## Dnal4, Dynein axonemal light chain 4, Mus musculus

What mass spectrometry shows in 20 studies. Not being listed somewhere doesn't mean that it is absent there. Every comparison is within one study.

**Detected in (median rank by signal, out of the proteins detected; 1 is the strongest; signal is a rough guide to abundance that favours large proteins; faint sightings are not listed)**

late 1-cell embryo | no. 1600 of 5200 (2 studies, 1400 to 1900)
MII oocytes | no. 2000 of 5200 (2 studies, 1800 to 2200)
sperm | no. 2000 of 4600 (2 studies, 1700 to 2200)
spinal cord stem cell cultures | no. 2700 of 7700 (1 study)
late 2-cell embryo | no. 2300 of 5200 (2 studies, 2100 to 2400)
round spermatids | no. 2800 of 5200 (1 study)
brain | no. 4700 of 8300 (3 studies, 3200 to 5000)
cerebral cortex | no. 4100 of 6300 (1 study)
astrocytes | no. 4200 of 6200 (1 study)
striatum | no. 5100 of 7700 (2 studies, 4500 to 5600)
primary neurons | no. 5800 of 9200 (1 study)
cortical neurons | no. 5900 of 8600 (1 study)
lung | no. 6800 of 9700 (1 study)

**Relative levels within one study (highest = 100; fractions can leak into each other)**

late 1-cell embryo 100, MII oocytes 69, late 2-cell embryo 44, 4-cell embryo 44, down to morula 26
fractions of neural stem cells: cytosol 100, whole 60, nucleus 22

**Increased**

CMTR1 conditional knockout (Emx1-Cre) vs wild type [hippocampus of 10-week-old male mice]: 1.9-fold (n=4)
CDAHFD vs regular chow [liver of mice]: quantified only in CDAHFD (n=6)

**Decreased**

cycloheximide (9 h) vs untreated (9 h) [cultured early preimplantation embryos of mice]: 4-fold (n=2)
late 2-cell embryo vs late 1-cell embryo [mouse oocytes and preimplantation embryos]: 2-fold (n=3)
Mov10l1 conditional knockout vs littermate control [testes of adult mice]: quantified only in Control (n=5)

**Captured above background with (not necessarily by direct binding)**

ATG7(2) pull-down vs empty vector pull-down [anti-FLAG pull-downs from Atg7 knockout mouse embryonic fibroblasts]: quantified only in ATG7(2) bait (n=3)
PSD95 intrabody-TurboID vs control TurboID, wild-type mice, 6 months [biotinylated proteins captured from hippocampal CA1 pyramidal neurons of mice]: 2.6-fold (n=4)

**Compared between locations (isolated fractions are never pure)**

nucleus vs whole cell input [mouse neural stem cells]: 2.8-fold lower (n=4)
nucleus vs cytosol [mouse neural stem cells]: 4.7-fold lower (n=4)